LOC107960483 Uncharacterized PE-PGRS family protein PE_PGRS54-like in Gossypium hirsutum

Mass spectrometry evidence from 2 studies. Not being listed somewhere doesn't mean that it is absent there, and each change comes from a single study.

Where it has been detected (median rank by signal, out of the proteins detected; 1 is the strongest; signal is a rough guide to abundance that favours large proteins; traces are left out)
* mature pollen | #300 of 4400 (1 study)
* pollen | #440 of 810 (1 study)
* pollen, binucleate microspore stage | #2500 of 4500 (1 study)